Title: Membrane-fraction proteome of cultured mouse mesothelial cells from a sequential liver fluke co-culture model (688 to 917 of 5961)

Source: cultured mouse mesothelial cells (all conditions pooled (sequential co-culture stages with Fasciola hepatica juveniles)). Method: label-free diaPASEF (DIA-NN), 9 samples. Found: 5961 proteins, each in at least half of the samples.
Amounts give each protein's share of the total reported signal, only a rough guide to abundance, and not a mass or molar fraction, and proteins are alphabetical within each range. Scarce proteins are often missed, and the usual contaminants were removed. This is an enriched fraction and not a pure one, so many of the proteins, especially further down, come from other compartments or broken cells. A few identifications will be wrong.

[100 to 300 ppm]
Aladin (Aaas): usual location: nucleus and nuclear pore complex; Iron-sulfur clusters transporter ABCB7, mitochondrial (Abcb7): usual location: mitochondrion; ATP-binding cassette sub-family D member 3 (Abcd3): usual location: peroxisome; 3-ketoacyl-CoA thiolase B, peroxisomal (Acaa1b/Acaa1a): usual location: peroxisome; Alpha-actinin-1 (Actn1): usual location: cytoplasm and cytoskeleton; Actin-related protein 3 (Actr3): usual location: cytoplasm and cytoskeleton; Aldo-keto reductase family 1 member A1 (Akr1a1): usual location: cytoplasm and cytosol; 4-trimethylaminobutyraldehyde dehydrogenase (Aldh9a1): usual location: cytoplasm and cytosol; Adipocyte plasma membrane-associated protein (Apmap): usual location: membrane; MICOS complex subunit Mic26 (Apoo): usual location: mitochondrion and endoplasmic reticulum; Actin-related protein 2/3 complex subunit 2 (Arpc2): usual location: cytoplasm and cytoskeleton; Actin-related protein 2/3 complex subunit 5 (Arpc5): usual location: cytoplasm and cytoskeleton; ATP synthase F(0) complex subunit k, mitochondrial (Atp5mk): usual location: mitochondrion; ATP synthase peripheral stalk subunit F6, mitochondrial (Atp5pf): usual location: mitochondrion; V-type proton ATPase catalytic subunit A (Atp6v1a): usual location: cytoplasm and cytosol; 2-oxoisovalerate dehydrogenase subunit alpha, mitochondrial (Bckdha): usual location: mitochondrion.
Bcl-2-like protein 13 (Bcl2l13): usual location: mitochondrion; Flavin reductase (NADPH) (Blvrb): usual location: cytoplasm; Serine hydrolase BPHL (Bphl): usual location: mitochondrion; BRI3-binding protein (Bri3bp): usual location: mitochondrion; Ribosome biogenesis protein BRX1 homolog (Brix1): usual location: nucleus and nucleolus; Cullin-associated NEDD8-dissociated protein 1 (Cand1): usual location: cytoplasm and nucleus; Caprin-1 (Caprin1): usual location: cytoplasm and cytoplasmic ribonucleoprotein granule; F-actin-capping protein subunit alpha-1 (Capza1): usual location: cytoplasm and cytoskeleton; Caveolae-associated protein 3 (Cavin3): usual location: cytoplasm and cytosol; Cell division cycle and apoptosis regulator protein 1 (Ccar1): usual location: cytoplasm and perinuclear region; Cell cycle and apoptosis regulator protein 2 (Ccar2): usual location: nucleus and cytoplasm; Cell division control protein 42 homolog (Cdc42): usual location: cell membrane and midbody; Carboxylic ester hydrolase (Ces1a); Putative lipid scramblase CLPTM1 (Clptm1): usual location: membrane; CCHC-type zinc finger nucleic acid binding protein (Cnbp): usual location: nucleus and cytoplasm; Calponin-3 (Cnn3).
Protein canopy homolog 3 (Cnpy3): usual location: endoplasmic reticulum; Catechol O-methyltransferase (Comt): usual location: cytoplasm and cell membrane; Coatomer subunit alpha (Copa): usual location: cytoplasm and Golgi; Coatomer subunit beta' (Copb2): usual location: cytoplasm and cytosol; Coronin-1B (Coro1b): usual location: cytoplasm and cytoskeleton; Coronin-1C (Coro1c): usual location: cell membrane and cell projection; Oxygen-dependent coproporphyrinogen-III oxidase, mitochondrial (Cpox): usual location: mitochondrion; Cleavage and polyadenylation specificity factor subunit 6 (Cpsf6): usual location: nucleus and nucleoplasm; Lysosomal protective protein (Ctsa): usual location: lysosome; Lanosterol 14-alpha demethylase (Cyp51a1): usual location: endoplasmic reticulum and microsome membrane; Small ribosomal subunit protein mS29 (Dap3): usual location: mitochondrion; Aspartate--tRNA ligase, cytoplasmic (Dars1): usual location: cytoplasm; Dephospho-CoA kinase domain-containing protein (Dcakd); DNA damage-binding protein 1 (Ddb1): usual location: cytoplasm and nucleus; Probable ATP-dependent RNA helicase DDX47 (Ddx47): usual location: nucleus and nucleolus; Delta(24)-sterol reductase (Dhcr24): usual location: endoplasmic reticulum and Golgi.
Dihydroorotate dehydrogenase (quinone), mitochondrial (Dhodh): usual location: mitochondrion; Dehydrogenase/reductase SDR family member 1 (Dhrs1): usual location: endoplasmic reticulum; Dehydrogenase/reductase SDR family member 7 (Dhrs7): usual location: endoplasmic reticulum; ATP-dependent RNA helicase DHX8 (Dhx8): usual location: nucleus; DnaJ homolog subfamily A member 2 (Dnaja2): usual location: membrane; DnaJ homolog subfamily B member 11 (Dnajb11): usual location: endoplasmic reticulum; DnaJ homolog subfamily C member 11 (Dnajc11): usual location: mitochondrion; Dipeptidyl peptidase 2 (Dpp7): usual location: lysosome and cytoplasmic vesicle; Dihydropyrimidinase-related protein 2 (Dpysl2): usual location: cytoplasm and cytosol; Thymidylate kinase (Dtymk); Dynein light chain roadblock-type 1 (Dynlrb1): usual location: cytoplasm and cytoskeleton; ER degradation-enhancing alpha-mannosidase-like protein 3 (Edem3): usual location: endoplasmic reticulum; Eukaryotic translation initiation factor 3 subunit A (Eif3a): usual location: cytoplasm and cytoskeleton; Eukaryotic translation initiation factor 4E (Eif4e): usual location: cytoplasm and p-body; Eukaryotic translation initiation factor 4 gamma 1 (Eif4g1): usual location: cytoplasm and nucleus; ER membrane protein complex subunit 3 (Emc3): usual location: endoplasmic reticulum.
Bifunctional glutamate/proline--tRNA ligase (Eprs1): usual location: cytoplasm and cytosol; GTPase Era, mitochondrial (Eral1): usual location: mitochondrion; Endoplasmic reticulum-Golgi intermediate compartment protein 1 (Ergic1): usual location: endoplasmic reticulum and Golgi; Endoplasmic reticulum metallopeptidase 1 (Ermp1): usual location: endoplasmic reticulum; Protein FAM136A (Fam136a); Protein FAM98B (Fam98b): usual location: nucleus and cytoplasm; Fatty acyl-CoA reductase 1 (Far1): usual location: peroxisome; Phenylalanine--tRNA ligase beta subunit (Farsb): usual location: cytoplasm; Filamin-B (Flnb): usual location: cytoplasm and cell cortex; Far upstream element-binding protein 1 (Fubp1): usual location: nucleus; Far upstream element (FUSE) binding protein 3 (Fubp3); Ras GTPase-activating protein-binding protein 1 (G3bp1): usual location: cytoplasm and cytosol; Polypeptide N-acetylgalactosaminyltransferase 2 (Galnt2): usual location: Golgi and secreted; Guanine nucleotide-binding protein subunit alpha-11 (Gna11): usual location: cell membrane and cytoplasm; Holocytochrome c-type synthase (Hccs): usual location: mitochondrion and membrane; Histone deacetylase 1 (Hdac1): usual location: nucleus.
Histone deacetylase 2 (Hdac2): usual location: nucleus and cytoplasm; Huntingtin-interacting protein 1 (Hip1): usual location: cytoplasm and nucleus; Hexokinase-1 (Hk1): usual location: mitochondrion and cytoplasm; Heterogeneous nuclear ribonucleoprotein H3 (Hnrnph3); Heterogeneous nuclear ribonucleoprotein L-like (Hnrnpll); Cation-independent mannose-6-phosphate receptor (Igf2r): usual location: Golgi and endosome membrane; Insulin-like growth factor-binding protein 4 (Igfbp4): usual location: secreted; Integrin alpha-6 (Itga6): usual location: cell membrane; Laminin subunit gamma-1 (Lamc1): usual location: secreted and extracellular space; Mitochondrial proton/calcium exchanger protein (Letm1): usual location: mitochondrion; Protein lin-7 homolog C (Lin7c): usual location: cell membrane and basolateral cell membrane; Endoplasmic reticulum junction formation protein lunapark (Lnpk): usual location: endoplasmic reticulum; Large subunit GTPase 1 homolog (Lsg1): usual location: cytoplasm and endoplasmic reticulum; Dolichyl-diphosphooligosaccharide--protein glycosyltransferase subunit MAGT1 (Magt1): usual location: cell membrane and endoplasmic reticulum; Microtubule-associated protein 6 (Map6): usual location: cytoplasm and cytoskeleton; Microtubule-associated protein RP/EB family member 1 (Mapre1): usual location: cytoplasm and cytoskeleton.
DNA replication licensing factor MCM3 (Mcm3): usual location: nucleus and chromosome; DNA replication licensing factor MCM4 (Mcm4): usual location: nucleus and chromosome; DNA replication licensing factor MCM6 (Mcm6): usual location: nucleus and chromosome; NAD-dependent malic enzyme, mitochondrial (Me2): usual location: mitochondrion; Multiple inositol polyphosphate phosphatase 1 (Minpp1): usual location: endoplasmic reticulum and secreted; Large ribosomal subunit protein bL21m (Mrpl21): usual location: mitochondrion; Large ribosomal subunit protein bL28m (Mrpl28): usual location: mitochondrion; Large ribosomal subunit protein uL3m (Mrpl3): usual location: mitochondrion; Large ribosomal subunit protein mL37 (Mrpl37): usual location: mitochondrion; Large ribosomal subunit protein mL38 (Mrpl38): usual location: mitochondrion; Large ribosomal subunit protein mL39 (Mrpl39): usual location: mitochondrion; Small ribosomal subunit protein bS16m (Mrps16): usual location: mitochondrion; Small ribosomal subunit protein uS3m (Mrps24): usual location: mitochondrion; Large ribosomal subunit protein mL65 (Mrps30): usual location: mitochondrion; Small ribosomal subunit protein uS7m (Mrps7): usual location: mitochondrion; mRNA turnover protein 4 homolog (Mrto4): usual location: nucleus and nucleolus.
Metastasis-associated protein MTA1 (Mta1): usual location: nucleus and cytoplasm; Metastasis-associated protein MTA3 (Mta3): usual location: nucleus and cytoplasm; Mitochondrial amidoxime reducing component 2 (Mtarc2): usual location: mitochondrion and peroxisome; Mitochondrial carrier homolog 1 (Mtch1): usual location: mitochondrion; Cytochrome c oxidase subunit 1 (Mtco1): usual location: mitochondrion; Bifunctional methylenetetrahydrofolate dehydrogenase/cyclohydrolase, mitochondrial (Mthfd2): usual location: mitochondrion; Metaxin-1 (Mtx1): usual location: mitochondrion; Myeloid-associated differentiation marker (Myadm): usual location: membrane; Myosin light polypeptide 6 (Myl6); Nascent polypeptide-associated complex subunit alpha, muscle-specific form (Naca): usual location: cytoplasm and nucleus; Alpha-N-acetylgalactosaminidase (Naga): usual location: lysosome; RNA cytidine acetyltransferase (Nat10): usual location: nucleus and nucleolus; Neural cell adhesion molecule 1 (Ncam1): usual location: cell membrane; Nuclear cap-binding protein subunit 1 (Ncbp1): usual location: nucleus and cytoplasm; NADH dehydrogenase [ubiquinone] 1 alpha subcomplex subunit 10, mitochondrial (Ndufa10): usual location: mitochondrion; NADH dehydrogenase [ubiquinone] iron-sulfur protein 2, mitochondrial (Ndufs2): usual location: mitochondrion.
NADH dehydrogenase [ubiquinone] flavoprotein 1, mitochondrial (Ndufv1): usual location: mitochondrion; Neudesin (Nenf): usual location: secreted and extracellular space; Nucleolar complex protein 2 homolog (Noc2l): usual location: nucleus and nucleoplasm; 5'-nucleotidase domain-containing protein 3 (Nt5dc3); Nuclear pore complex protein Nup133 (Nup133): usual location: nucleus and nuclear pore complex; Nuclear pore complex protein Nup153 (Nup153): usual location: nucleus and nuclear pore complex; Nuclear pore complex protein Nup160 (Nup160): usual location: nucleus and nuclear pore complex; Nucleoporin Nup43 (Nup43): usual location: chromosome and centromere; Nucleoporin p58/p45 (Nup58): usual location: nucleus and nuclear pore complex; Nuclear pore glycoprotein p62 (Nup62): usual location: nucleus and nuclear pore complex; Polyadenylate-binding protein 2 (Pabpn1): usual location: cytoplasm and nucleus; Bifunctional phosphoribosylaminoimidazole carboxylase/phosphoribosylaminoimidazole succinocarboxamide synthetase (Paics); Parkinson disease protein 7 homolog (Park7): usual location: cell membrane and cytoplasm; Phosphatidylethanolamine-binding protein 1 (Pebp1): usual location: cytoplasm; Pescadillo homolog (Pes1): usual location: nucleus and nucleolus; Profilin-1 (Pfn1): usual location: cytoplasm and cytoskeleton.
Phosphoglycerate mutase 1 (Pgam1); Serine/threonine-protein phosphatase PGAM5, mitochondrial (Pgam5): usual location: mitochondrion; CDP-diacylglycerol--glycerol-3-phosphate 3-phosphatidyltransferase, mitochondrial (Pgs1): usual location: mitochondrion; Putative phospholipase B-like 2 (Plbd2): usual location: lysosome; Multifunctional procollagen lysine hydroxylase and glycosyltransferase LH3 (Plod3): usual location: rough endoplasmic reticulum and endoplasmic reticulum; Plastin-3 (Pls3): usual location: cytoplasm; Pinin (Pnn): usual location: nucleus and cell junction; Polyribonucleotide nucleotidyltransferase 1, mitochondrial (Pnpt1): usual location: cytoplasm and mitochondrion; Polymerase delta-interacting protein 2 (Poldip2): usual location: mitochondrion and nucleus; Peptidyl-prolyl cis-trans isomerase G (Ppig): usual location: nucleus; Serine/threonine-protein phosphatase 2A 65 kDa regulatory subunit A alpha isoform (Ppp2r1a): usual location: cytoplasm and nucleus; PRA1 family protein 2 (Praf2): usual location: endosome membrane; cAMP-dependent protein kinase catalytic subunit alpha (Prkaca/Prkacb): usual location: cytoplasm and cell membrane; Pre-mRNA-processing factor 6 (Prpf6): usual location: nucleus and nucleoplasm; Phosphoserine aminotransferase (Psat1); Proteasome subunit alpha type-5 (Psma5): usual location: cytoplasm and nucleus.
26S proteasome regulatory subunit 6A (Psmc3): usual location: cytoplasm and nucleus; 26S proteasome non-ATPase regulatory subunit 13 (Psmd13); 26S proteasome non-ATPase regulatory subunit 14 (Psmd14); 26S proteasome non-ATPase regulatory subunit 3 (Psmd3); 26S proteasome non-ATPase regulatory subunit 6 (Psmd6); Small ribosomal subunit protein mS39 (Ptcd3): usual location: mitochondrion; Prostaglandin G/H synthase 2 (Ptgs2): usual location: microsome membrane and endoplasmic reticulum; Poly(U)-binding-splicing factor PUF60 (Puf60): usual location: nucleus; Ras-related protein Rab-32 (Rab32): usual location: mitochondrion and cytoplasmic vesicle; Ras-related protein Rab-34 (Rab34): usual location: cytoplasm and Golgi; Ras-related protein Rab-5B (Rab5b): usual location: cell membrane and early endosome membrane; Ras-related protein Rab-8A (Rab8a): usual location: cell membrane and Golgi; E3 SUMO-protein ligase RanBP2 (Ranbp2): usual location: nucleus and nuclear pore complex; Ran GTPase-activating protein 1 (Rangap1): usual location: cytoplasm and nucleus; Arginine--tRNA ligase, cytoplasmic (Rars1): usual location: cytoplasm and cytosol; Ribonucleoprotein PTB-binding 1 (Raver1): usual location: nucleus and cytoplasm.
RNA-binding protein 14 (Rbm14): usual location: nucleus and nucleolus; RNA-binding protein 8A (Rbm8a): usual location: nucleus and cytoplasm; RNA binding motif protein, X-linked-like-1 (Rbmxl1): usual location: nucleus; Reticulocalbin-1 (Rcn1): usual location: endoplasmic reticulum; Large ribosomal subunit protein eL43 (Rpl37a): usual location: cytoplasm; Large ribosomal subunit protein eL39 (Rpl39): usual location: cytoplasm; Small ribosomal subunit protein eS24 (Rps24): usual location: cytoplasm and nucleus; Small ribosomal subunit protein uS14 (Rps29): usual location: cytoplasm and cytosol; RNA transcription, translation and transport factor protein (RTRAF): usual location: nucleus and cytoplasm; RuvB-like 2 (Ruvbl2): usual location: nucleus and nucleoplasm; Scaffold attachment factor B1 (Safb): usual location: nucleus; Stromal cell-derived factor 2-like protein 1 (Sdf2l1): usual location: endoplasmic reticulum; Succinate dehydrogenase [ubiquinone] cytochrome b small subunit, mitochondrial (Sdhd): usual location: mitochondrion; Septin-7 (Septin7): usual location: cytoplasm and chromosome; SERPINE1 mRNA-binding protein 1 (Serbp1): usual location: cytoplasm and nucleus; Splicing factor 1 (Sf1): usual location: nucleus.
Splicing factor 3A subunit 1 (Sf3a1): usual location: nucleus; Splicing factor 3A subunit 2 (Sf3a2): usual location: nucleus; Splicing factor 3A subunit 3 (Sf3a3): usual location: nucleus; Adapter Sh3bgrl (Sh3bgrl): usual location: cytoplasm and cytosol; Sigma non-opioid intracellular receptor 1 (Sigmar1): usual location: nucleus and cytoplasmic vesicle; Nucleotide exchange factor SIL1 (Sil1): usual location: endoplasmic reticulum; Mitochondrial adenyl nucleotide antiporter SLC25A24 (Slc25a24): usual location: mitochondrion; U5 small nuclear ribonucleoprotein 40 kDa protein (Snrnp40): usual location: nucleus; Spectrin beta chain, non-erythrocytic 1 (Sptbn1): usual location: cytoplasm and cytoskeleton; Signal recognition particle receptor subunit beta (Srprb): usual location: endoplasmic reticulum; Serine/arginine-rich splicing factor 2 (Srsf2): usual location: nucleus and nucleoplasm; Stromal interaction molecule 1 (Stim1): usual location: cell membrane and endoplasmic reticulum; Syntaxin-12 (Stx12): usual location: endosome membrane and Golgi; Activated RNA polymerase II transcriptional coactivator p15 (Sub1): usual location: nucleus; THO complex subunit 1 (Thoc1): usual location: nucleus and nucleoplasm; THO complex subunit 5 homolog (Thoc5): usual location: nucleus and cytoplasm.
Thyroid hormone receptor-associated protein 3 (Thrap3): usual location: nucleus and nucleoplasm; Cytotoxic granule associated RNA binding protein TIA1 (Tia1/Tial1): usual location: nucleus and cytoplasm; Transmembrane 9 superfamily member 2 (Tm9sf2): usual location: endosome membrane and Golgi; Calcium load-activated calcium channel (Tmco1): usual location: endoplasmic reticulum and Golgi; Protein kish-A (Tmem167a): usual location: Golgi; Transmembrane protein 33 (Tmem33): usual location: endoplasmic reticulum and melanosome; Transmembrane protein 65 (Tmem65): usual location: cell membrane and mitochondrion; Mitochondrial import receptor subunit TOM20 homolog (Tomm20): usual location: mitochondrion; Triosephosphate isomerase (Tpi1): usual location: cytoplasm; Tropomyosin alpha-4 chain (Tpm4): usual location: cytoplasm and cytoskeleton; Translationally-controlled tumor protein (Tpt1): usual location: cytoplasm; Elongation factor Ts, mitochondrial (Tsfm): usual location: mitochondrion; Ubiquitin-conjugating enzyme E2 D3 (Ube2d3): usual location: cell membrane and endosome membrane; Ubiquitin-conjugating enzyme E2 variant 2 (Ube2v2); Ubiquitin recognition factor in ER-associated degradation protein 1 (Ufd1): usual location: nucleus and cytoplasm; Regulator of nonsense transcripts 1 (Upf1): usual location: cytoplasm and p-body.
Non-selective voltage-gated ion channel VDAC3 (Vdac3): usual location: mitochondrion and membrane; Vacuole membrane protein 1 (Vmp1): usual location: endoplasmic reticulum and cell membrane; Vacuolar protein sorting-associated protein 29 (Vps29): usual location: cytoplasm and membrane; von Willebrand factor A domain-containing protein 8 (Vwa8): usual location: mitochondrion; Exportin-1 (Xpo1): usual location: cytoplasm and nucleus; 14-3-3 protein eta (Ywhah): usual location: cytoplasm.